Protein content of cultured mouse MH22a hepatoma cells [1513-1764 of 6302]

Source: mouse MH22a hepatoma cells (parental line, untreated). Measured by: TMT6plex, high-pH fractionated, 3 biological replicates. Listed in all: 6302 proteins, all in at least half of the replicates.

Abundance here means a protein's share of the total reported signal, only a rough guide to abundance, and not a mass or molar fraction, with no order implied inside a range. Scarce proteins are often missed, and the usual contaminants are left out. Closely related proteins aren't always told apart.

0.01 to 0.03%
• A0A140T8V3 Protein Vdac3-ps1
• Aamp
• Aarsd1
• Abcb1b
• Abcb6
• Abcf3
• Acbd3
• Acsf2
• Actr1b
• Adssl1
• Agk
• Akt2
• Aldoc
• Amdhd2
• Anapc1
• Appl1
• Arfgap2
• Arhgef1
• Arid1a
• Arid2
• Armc8
• As3mt
• Atl3
• Atp5pd
• Atp6v0a1
• Atp6v0d1
• Atp6v1b2
• Atp6v1e1
• Atr
• Bag1
• Banf1
• Blvra
• Cacybp
• Calcoco1
• Capza1
• Carm1
• Casp8
• Cbx3
• Ccdc25
• Cdk2
• Cert1
• Cfl2
• Chaf1b
• Chchd3
• Clcn3
• Clpx
• Cmpk1
• Cnot10
• Cope
• Cox6c
• Creld2
• Csnk2a2
• Ctdp1
• Ctsb
• Ctsz
• Cwf19l1
• Dars2
• Ddx20
• Ddx47
• Dip2b
• Dlat
• Dnaja2
• Dnajb1
• Dnajc8
• Dnmt3a
• Dock4
• Dock5
• Ebna1bp2
• Ehbp1
• Eif2d
• Emc7
• Emg1
• Erp44
• Exoc7
• Exosc2
• Exosc8
• Exosc9
• Faf2
• Fgd6
• Fkbp3
• Gdi1
• Git2
• Gtf2e1
• Hacd2
• Herc4
• Hmbs
• Hnrnpll
• Hspa4l
• Ifrd1
• Kank2
• Kidins220
• Kif3c
• Kin
• Klc1
• Kri1
• Lactb2
• Lemd3
• Letm1
• Lrrc59
• Lypla2
• Magea13
• Manba
• Mark2
• Mccc2
• Mettl14
• Mfn1
• Mga
• Mipep
• Mmut
• Mtch2
• Mtif2
• Mtx1
• Myg1
• Myl6
• Napa
• Nbn
• Ncbp1
• Ncln
• Ndufa12
• Ndufa5
• Ndufa7
• Ndufs2
• Nexn
• Nherf1
• Nmral1
• Nudcd3
• Nufip2
• Nup62
• Otulin
• Paf1
• Papss1
• Pbk
• Pcca
• Pcyox1
• Pdzk1
• Pfdn1
• Pgm2
• Phka1
• Picalm
• Pigs
• Pin1
• Pitpnb
• Plgrkt
• Plk1
• Polr1c
• Ppa2
• Ppat
• Ppil2
• Ppp2r5d
• Ppp3ca
• Ppp5c
• Ppwd1
• Prkar2b
• Prrc2a
• Psme1
• Psme3ip1
• Ptcd2
• Ptcd3
• Ptges3
• Ptgr2
• Ptk7
• Purb
• QNG1
• Rab11fip5
• Rad18
• Rap1gds1
• Rbm17
• Rbm34
• Renbp
• Rfc5
• Rhog
• Rif1
• Riok1
• Rmdn3
• RO60
• Rpl22
• Rpl29
• Rpl31
• Rrp1
• Rrp15
• Rsu1
• S100a6
• Sarnp
• Sbno1
• Scamp3
• Scyl1
• Sde2
• Sec23b
• Sec24a
• Sgo2a
• Sh3glb1
• Shcbp1
• Slc25a12
• Slc25a13
• Slc25a22
• Slc4a7
• Slfn9
• Slu7
• Smyd5
• Snx1
• Son
• Spats2
• Spcs2
• Sri
• Srp54
• Stau1
• Stk38l
• Stk4
• Stt3b
• Stx5
• Stxbp3
• Supv3l1
• Sypl1
• Tars2
• Tbl2
• Tex10
• Tfg
• Timm50
• Tmx3
• Tpm1
• Trio
• Trip10
• Trmt1
• Trmt1l
• Ttk
• Tut1
• Txnl1
• Ube2k
• Ubxn4
• Uhrf1
• Uqcrh
• Usp8
• Utp4
• Vcpip1
• Vps50
• Vps53
• Wasf1
• Washc4
• Wdr18
• Wdr48
• Wdr62
• Wdr82
• Xab2
• Yy1
• Zc3h4
• Zfp326
• Zfp800
• Znf330
• Znf622
• Zpr1
• Zyx
• Zzef1